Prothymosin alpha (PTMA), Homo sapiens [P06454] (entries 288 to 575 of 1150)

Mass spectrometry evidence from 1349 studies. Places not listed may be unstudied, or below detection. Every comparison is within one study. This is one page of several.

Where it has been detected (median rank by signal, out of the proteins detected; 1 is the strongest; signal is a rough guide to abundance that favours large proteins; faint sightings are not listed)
* WM-266-4 cells — #270 of 2500 (1 study)
* AMO-1 cells — #340 of 3900 (2 studies, 56 to 630)
* cholangiocytes — #470 of 7500 (1 study)
* alveolar type 2 epithelial cells — #280 of 2600 (1 study)
* DKFZ-BT66 cells — #420 of 5700 (1 study)
* neural progenitor cells — #420 of 5700 (5 studies, 1 to 640)
* H226 cells — #310 of 3100 (1 study)
* ACHN cells — #320 of 3400 (1 study)
* spleen — #320 of 3200 (1 study)
* iPSC-derived neurons — #420 of 5600 (4 studies, 79 to 2700)
* SU.86.86 cells — #510 of 7900 (1 study)
* LN-18 cells — #270 of 2300 (1 study)
* monocyte-derived macrophages — #430 of 5700 (7 studies, 18 to 980)
* gingiva — #220 of 1400 (1 study)
* HSC-6 cells — #330 of 3200 (1 study)
* EGI-1 cells — #440 of 5800 (1 study)
* GP2d cells — #460 of 6200 (1 study)
* SK-OV-3 cells — #340 of 3400 (6 studies, 96 to 860)
* HPDE cells — #300 of 2500 (1 study)
* hTERT RPE-1 cells — #520 of 7800 (2 studies, 46 to 990)
* distal colon — #230 of 1600 (1 study)
* RD cells — #530 of 7700 (2 studies, 150 to 910)
* THP-1 macrophages — #340 of 3200 (11 studies, middle half 110 to 880)
* H1688 cells — #280 of 2200 (1 study)
* neural stem cell spheroids — #310 of 2600 (1 study)
* HepG2 cells — #480 of 6300 (18 studies, middle half 260 to 1400)
* HaCaT cells — #300 of 2500 (9 studies, middle half 260 to 1100)
* A431 cells — #480 of 6200 (4 studies, 84 to 2500)
* OCI cells — #330 of 2900 (1 study)
* SU-DIPGXIII cells — #310 of 2600 (1 study)
* SK-N-BE(2) cells (Homo sapiens with Human alphaherpesvirus 3) — #460 of 5600 (1 study)
* proximal colon — #240 of 1600 (1 study)
* sonicate fluid — #270 of 1900 (2 studies, 150 to 390)
* iPSC-derived retinal pigment epithelium — #540 of 7600 (1 study)
* WM239A cells — #520 of 7200 (1 study)
* CuFi-5 cells — #380 of 3700 (1 study)
* NT2-D1 cells — #430 of 4800 (1 study)
* PL45 cells — #310 of 2500 (1 study)
* Caki-2 cells — #280 of 2100 (2 studies, 180 to 390)
* PNT1A cells — #460 of 5300 (1 study)
* liver sinusoidal endothelial cells — #520 of 6800 (1 study)
* bile duct — #430 of 4600 (1 study)
* umbilical vein endothelial cells — #410 of 4100 (6 studies, 61 to 1500)
* T24 cells — #350 of 3000 (3 studies, 43 to 1200)
* honeycomb cyst airway — #380 of 3500 (1 study)
* HT-1080 cells — #460 of 5000 (5 studies, 130 to 3600)
* colorectal adenoma — #470 of 5200 (2 studies, 380 to 560)
* reticulocytes — #220 of 1200 (1 study)
* BE(2)-C cells — #480 of 5400 (2 studies, 150 to 820)
* tear fluid — #360 of 3000 (5 studies, 240 to 1500)
* iPSC-derived neural cells — #600 of 8300 (1 study)
* T2 cells — #450 of 4700 (1 study)
* OCI-Ly1 cells — #590 of 7900 (1 study)
* DAOY cells — #510 of 5900 (2 studies, 300 to 730)
* oral squamous cell carcinoma — #450 of 4600 (1 study)
* bronchoalveolar lavage fluid (Homo sapiens with Severe acute respiratory syndrome coronavirus 2) — #180 of 720 (1 study)
* SeAx cells — #400 of 3500 (1 study)
* SiHa cells (Homo sapiens with Human papillomavirus type 16) — #420 of 3900 (1 study)
* TT cells — #610 of 8100 (1 study)
* peripheral blood AML blasts — #510 of 5500 (1 study)
* liver metastasis — #580 of 7000 (1 study)
* memory T cells — #510 of 5500 (1 study)
* neural stem cells — #630 of 8400 (2 studies, 43 to 1200)
* HPNE cells — #490 of 4900 (1 study)
* MDA-MB-468 cells — #520 of 5600 (5 studies, 180 to 5600)
* aortic smooth muscle cells — #510 of 5300 (1 study)
* SUM159PT cells — #520 of 5600 (6 studies, 26 to 1900)
* ECRF24 cells — #400 of 3300 (1 study)
* high-grade glioma — #410 of 3500 (2 studies, 410 to 420)
* SW480 cells — #580 of 6700 (8 studies, middle half 160 to 1000)
* bone marrow reticulocytes — #300 of 1700 (1 study)
* pheochromocytoma cells — #430 of 3600 (1 study)
* follicular fluid — #220 of 980 (1 study)
* QH cells — #430 of 3500 (1 study)
* THP-1 cells (Homo sapiens with Mycobacterium marinum) — #400 of 3100 (1 study)
* HFF-1 cells — #500 of 4700 (4 studies, 380 to 870)
* NCI-H1975 cells — #540 of 5500 (2 studies, 51 to 1000)
* hepatocyte-like cells — #420 of 3300 (1 study)
* A549 cells (Homo sapiens with Influenza A virus) — #610 of 7100 (4 studies, 230 to 1200)
* THP-1 cells (Homo sapiens with Semliki Forest virus) — #510 of 4900 (1 study)
* neuroblastoma cells — #350 of 2300 (2 studies, 310 to 390)
* bone marrow plasma cells — #520 of 4900 (2 studies, 250 to 790)
* primary hepatocytes — #520 of 4900 (3 studies, 480 to 800)
* lung — #460 of 3900 (8 studies, middle half 190 to 1100)
* A375 cells — #550 of 5500 (15 studies, middle half 82 to 1200)
* Ramos cells — #500 of 4500 (5 studies, 38 to 1600)
* LN-229 cells — #250 of 1100 (1 study)
* embryonic stem cells — #640 of 7200 (5 studies, 19 to 1000)
* T-REx-293 cells — #640 of 7100 (2 studies, 54 to 1200)
* cortical neurons — #350 of 2200 (1 study)
* KGN cells — #490 of 4100 (3 studies, 470 to 540)
* menstrual blood-derived mesenchymal stem cells — #280 of 1300 (1 study)
* Caco-2 cells — #490 of 4000 (6 studies, 19 to 1700)
* breast cell lines — #380 of 2300 (1 study)
* NCM460 cells — #280 of 1300 (1 study)
* pericytes — #630 of 6500 (1 study)
* SK-N-SH cells (Homo sapiens with Severe acute respiratory syndrome coronavirus 2) — #530 of 4600 (1 study)
* carotid atherosclerotic plaque — #520 of 4400 (1 study)
* B-ALL cells — #340 of 1800 (1 study)
* A549 cells (Homo sapiens with Influenza B virus) — #580 of 5300 (1 study)
* Huh7 cells — #660 of 6900 (13 studies, middle half 55 to 1100)
* cultured cancer cells — #730 of 8300 (1 study)
* HK-2 cells (Homo sapiens with Severe acute respiratory syndrome coronavirus 2) — #530 of 4300 (1 study)
* HUVEC-CS cells — #620 of 5900 (1 study)
* HFF-1 cells (Homo sapiens with Monkeypox virus) — #450 of 3000 (1 study)
* JHOC-5 cells — #670 of 6900 (2 studies, 210 to 1100)
* thoracic aorta — #670 of 6800 (1 study)
* colon — #540 of 4300 (6 studies, 140 to 2500)
* Huh7 cells (Homo sapiens with Severe acute respiratory syndrome coronavirus 2) — #640 of 5900 (2 studies, 460 to 800)
* iPSC-derived cardiomyocytes — #560 of 4600 (4 studies, 130 to 1000)
* olfactory mucosa — #480 of 3300 (1 study)
* RKO cells — #570 of 4700 (8 studies, middle half 390 to 980)
* bronchoalveolar lavage fluid — #250 of 910 (3 studies, 170 to 580)
* MCF7 and T47D cells — #730 of 7400 (1 study)
* myoblasts — #440 of 2700 (2 studies, 300 to 570)
* neutrophils — #460 of 3000 (4 studies, 100 to 1500)
* OV81.2 cells — #720 of 7200 (1 study)
* MKL-1 cells (Homo sapiens with Merkel cell polyomavirus) — #540 of 3900 (1 study)
* RERF-LC-KJ cells — #490 of 3300 (1 study)
* 786-O cells — #400 of 2200 (1 study)
* iPSC-derived myoblasts — #650 of 5700 (1 study)
* SW1990 cells — #730 of 7000 (1 study)
* tear fluid and conjunctival cells — #290 of 1100 (1 study)
* dorsolateral prefrontal cortex — #470 of 2800 (1 study)
* BJ-5ta cells — #700 of 6400 (1 study)
* pancreatic ductal adenocarcinoma cells — #340 of 1400 (1 study)
* monocyte-derived dendritic cells — #410 of 2100 (1 study)
* iPSC-derived cardiac cells — #740 of 6800 (1 study)
* Merkel cell carcinoma xenograft tumor (Homo sapiens with Mus musculus) — #920 of 11000 (1 study)
* 22Rv1 cells — #640 of 5100 (8 studies, middle half 300 to 1300)
* U251 cells — #600 of 4500 (2 studies, 240 to 980)
* Huh7 cells (Homo sapiens with MERS coronavirus) — #750 of 6900 (1 study)
* breast tumor — #510 of 3200 (6 studies, 120 to 1200)
* dermal lymphatic endothelial cells — #620 of 4600 (1 study)
* skeletal muscle myotubes — #540 of 3600 (1 study)
* OSU-CLL cells — #270 of 840 (1 study)
* renal proximal tubular epithelial cells — #810 of 7500 (1 study)
* myoblasts (Homo sapiens with Zika virus) — #540 of 3300 (1 study)
* MUTZ-3 cells — #600 of 4200 (1 study)
* infrarenal aorta — #460 of 2300 (1 study)
* thymus — #530 of 3100 (1 study)
* hESC-derived organoids — #810 of 7200 (1 study)
* SNU-387 cells — #770 of 6300 (2 studies, 20 to 1500)
* urothelial cells (Homo sapiens with BK polyomavirus) — #840 of 7500 (1 study)
* NB1 cells — #880 of 8300 (2 studies, 67 to 1700)
* TEX cells — #800 of 6800 (1 study)
* urothelial cells — #850 of 7500 (1 study)
* fibroblasts (Homo sapiens with Murine respirovirus) — #840 of 7300 (1 study)
* NCI-H838 cells — #550 of 3100 (1 study)
* A549 cells — #780 of 6200 (30 studies, middle half 180 to 1200)
* terminal ileum — #390 of 1500 (1 study)
* cortex-derived Silk-Ovarioids — #240 of 580 (1 study)
* renal proximal tubular epithelial cells (Homo sapiens with BK polyomavirus) — #860 of 7500 (1 study)
* ovary — #600 of 3600 (2 studies, 120 to 1100)
* dermal fibroblasts — #730 of 5300 (8 studies, middle half 510 to 940)
* pancreatic duct-like organoids — #720 of 5200 (2 studies, 440 to 990)
* trophoblast stem cells — #730 of 5200 (2 studies, 390 to 1100)
* naive pluripotent stem cells — #660 of 4300 (1 study)
* retina — #650 of 4100 (2 studies, 570 to 730)
* brown adipocytes — #560 of 3100 (1 study)
* HFE cells — #420 of 1700 (1 study)
* olfactory neuroepithelial cells — #550 of 2900 (1 study)
* fibroblastic foci — #530 of 2700 (1 study)
* urine — #370 of 1300 (6 studies, 250 to 660)
* gastric cancer cell lines — #880 of 7500 (1 study)
* SK-MEL-239 cells — #700 of 4700 (1 study)
* adipose-derived stem cells — #590 of 3100 (1 study)
* KYSE-270 cells — #960 of 8300 (1 study)
* nasal secretions — #390 of 1400 (1 study)
* thyroid — #470 of 1900 (1 study)
* amniotic fluid cells — #500 of 2200 (2 studies, 220 to 780)
* ABC-1 cells — #610 of 3300 (1 study)
* amnion — #490 of 2100 (1 study)
* NB4 cells — #750 of 4900 (2 studies, 73 to 1400)
* gastric tumor tissue immune cells — #440 of 1600 (1 study)
* kidney tubular epithelial cells — #1000 of 9200 (1 study)
* A549 cells (Homo sapiens with Simian adenovirus Y25 with Severe acute respiratory syndrome coronavirus 2) — #870 of 6400 (1 study)
* decidua — #480 of 1900 (1 study)
* urinary bladder — #610 of 3100 (2 studies, 240 to 980)
* alveoli — #420 of 1400 (1 study)
* induced pluripotent stem cells — #930 of 7000 (16 studies, middle half 350 to 1400)
* skin fibroblasts — #720 of 4100 (9 studies, middle half 460 to 790)
* breast — #870 of 5900 (3 studies, 140 to 2800)
* colorectal tumor — #720 of 4000 (5 studies, 33 to 2200)
* CD4+ T cells — #820 of 5200 (4 studies, 80 to 3400)
* iris — #600 of 2800 (1 study)
* ARPE-19 cells — #1000 of 8300 (1 study)
* small airway — #590 of 2600 (1 study)
* AC16 cells (Homo sapiens with Severe acute respiratory syndrome coronavirus 2) — #760 of 4400 (1 study)
* MRC-5 cells — #680 of 3500 (3 studies, 350 to 3800)
* PeTa cells — #700 of 3700 (1 study)
* mitral valve — #630 of 3000 (1 study)
* A549 cells (Homo sapiens with Severe acute respiratory syndrome coronavirus 2) — #750 of 4100 (4 studies, 59 to 1100)
* T47D cells — #820 of 4800 (7 studies, 210 to 2800)
* HFFF-TERT fibroblasts (Homo sapiens with human cytomegalovirus) — #1000 of 7300 (1 study)
* pericytes (Homo sapiens with Severe acute respiratory syndrome coronavirus 2) — #960 of 6500 (1 study)
* medulla-derived Silk-Ovarioids — #290 of 580 (1 study)
* glioblastoma primary cells — #680 of 3200 (1 study)
* tumor-associated macrophages — #820 of 4700 (2 studies, 13 to 1600)
* germinal vesicle oocytes — #940 of 6000 (1 study)
* lymphoblastoid cells — #740 of 3600 (2 studies, 540 to 940)
* HMC3 cells — #1100 of 8100 (2 studies, 180 to 2000)
* A1847 cells — #820 of 4400 (1 study)
* differentiated SH-SY5Y cells — #450 of 1300 (1 study)
* 3D intestinal model — #410 of 1100 (1 study)
* ventricular zone — #630 of 2600 (1 study)
* LGG275 astrocytoma cells — #920 of 5300 (1 study)
* RMG-1 cells — #640 of 2500 (1 study)
* A549-hACE2 cells (Homo sapiens with Severe acute respiratory syndrome coronavirus 2) — #1000 of 6700 (1 study)
* epidermis — #560 of 1900 (3 studies, 140 to 700)
* HepAD38 cells — #860 of 4400 (1 study)
* urothelial tumor cells — #790 of 3700 (1 study)
* lung adenocarcinoma cells — #1100 of 7100 (2 studies, 220 to 2000)
* cerebellum — #800 of 3700 (3 studies, 530 to 2000)
* glioblastoma stem cells — #760 of 3400 (1 study)
* SUIT-2.028 cells — #550 of 1700 (1 study)
* tonsil — #790 of 3600 (2 studies, 610 to 970)
* synovial fibroblasts — #840 of 4100 (2 studies, 61 to 1600)
* A549-hACE2 cells — #1100 of 6700 (1 study)
* JSQ-3 cells — #760 of 3300 (1 study)
* HBEC3-KT cells — #900 of 4600 (1 study)
* vertebra — #1000 of 5700 (1 study)
* embryoid bodies — #1100 of 7200 (1 study)
* skin-derived mast cells — #860 of 4100 (1 study)
* coronary artery smooth muscle cells — #810 of 3600 (2 studies, 720 to 900)
* endometrium — #850 of 4000 (1 study)
* OPM-2 cells — #1200 of 8100 (1 study)
* hCMEC/D3 cells — #1000 of 5500 (2 studies, 190 to 1800)
* U2OS cells — #940 of 4800 (16 studies, middle half 61 to 1900)
* blood neutrophils — #840 of 3800 (9 studies, middle half 340 to 1200)
* bone marrow stromal cells — #540 of 1600 (1 study)
* cerebellar cortex — #460 of 1100 (2 studies, 100 to 820)
* SaOS-2 cells — #1100 of 7000 (1 study)
* stem cell-derived cerebral organoids — #1000 of 5600 (1 study)
* brain microvascular endothelial cells — #960 of 4900 (5 studies, 200 to 1500)
* myocardium — #1100 of 6000 (1 study)
* urothelial tumoroids — #860 of 3800 (1 study)
* mesenchymal stem cells — #1100 of 6300 (3 studies, 960 to 1100)
* 3D intestinal model (Homo sapiens with Entamoeba histolytica) — #490 of 1200 (1 study)
* RPE1 cells — #870 of 3800 (4 studies, 250 to 2600)
* enteroids — #1100 of 6300 (1 study)
* pericytes (Homo sapiens with Human immunodeficiency virus 1 with Severe acute respiratory syndrome coronavirus 2) — #1100 of 6500 (1 study)
* Caco-2 cells (Homo sapiens with Severe acute respiratory syndrome coronavirus 2) — #1000 of 5200 (3 studies, 240 to 1500)
* glioblastoma — #770 of 2900 (6 studies, 99 to 1200)
* RPMI-8226 cells — #1100 of 6200 (2 studies, 290 to 1900)
* keratinocytes — #900 of 4000 (5 studies, 140 to 1200)
* esophagus — #1100 of 5800 (3 studies, 90 to 1300)
* H4 neuroglioma cells — #840 of 3500 (1 study)
* WaGa cells (Homo sapiens with Merkel cell polyomavirus) — #930 of 4200 (1 study)
* uterine fluid — #710 of 2400 (1 study)
* NCI-H1650 cells — #830 of 3300 (1 study)
* nasal epithelium ALI culture (Homo sapiens with Severe acute respiratory syndrome coronavirus 2) — #950 of 4300 (1 study)
* vagina (microbial community with Homo sapiens) — #330 of 520 (1 study)
* Hs 578T cells — #1100 of 5800 (1 study)
* epidermis of skin equivalent — #890 of 3700 (1 study)
* KM12 cells — #1100 of 5500 (2 studies, 690 to 1500)
* glomeruli — #510 of 1200 (4 studies, 280 to 2500)
* frontal cortex — #980 of 4200 (2 studies, 890 to 1100)
* LP-1 cells — #1400 of 8100 (1 study)
* HFFF2 cells (Homo sapiens with Human betaherpesvirus 5) — #1300 of 6800 (1 study)
* 2-cell embryo — #1200 of 6100 (1 study)
* air-liquid interface bronchial epithelial cultures (Homo sapiens with Rhinovirus C) — #670 of 1900 (1 study)
* SQ20B cells — #880 of 3200 (1 study)
* subcutaneous adipose tissue — #740 of 2200 (3 studies, 430 to 1300)
* cultured breast cell line — #1300 of 6900 (1 study)
* A-498 cells — #1100 of 5300 (2 studies, 600 to 1700)
* placenta — #620 of 1600 (1 study)
* SNU-C5 cells (Homo sapiens with Escherichia coli) — #1500 of 9100 (1 study)
* MelJuSo cells — #1100 of 5000 (2 studies, 130 to 2100)
* SNU-C5 cells — #1400 of 8000 (1 study)
* blood plasma — #470 of 840 (1 study)
* visceral adipose tissue — #760 of 2300 (3 studies, 270 to 1400)
* WPMY-1 cells — #890 of 3100 (1 study)
* cardiac organoids — #1100 of 5000 (2 studies, 1100 to 1200)
* prostate cancer organoids — #1400 of 7100 (1 study)
* astrocytes (Homo sapiens with Severe acute respiratory syndrome coronavirus 2) — #1200 of 5600 (1 study)
* AGS cells — #1200 of 5300 (3 studies, 210 to 1900)
* lung airway cells — #630 of 1500 (1 study)
* low-density neutrophils — #930 of 3200 (1 study)
* Calu-3 cells (Homo sapiens with Severe acute respiratory syndrome coronavirus 2) — #1400 of 7400 (4 studies, 150 to 3100)
* NCI-H23 cells — #1200 of 5400 (2 studies, 63 to 2400)
* chorionic villi — #650 of 1500 (1 study)
* N/TERT keratinocytes — #1100 of 4700 (1 study)
* fibroblasts (Homo sapiens with human cytomegalovirus) — #1400 of 6600 (1 study)
* OMM2.5 cells — #970 of 3400 (1 study)
* esophageal epithelium — #840 of 2500 (1 study)
* MNT-1 cells — #1300 of 5800 (2 studies, 650 to 1900)
* foreskin fibroblasts — #1200 of 4900 (2 studies, 880 to 1500)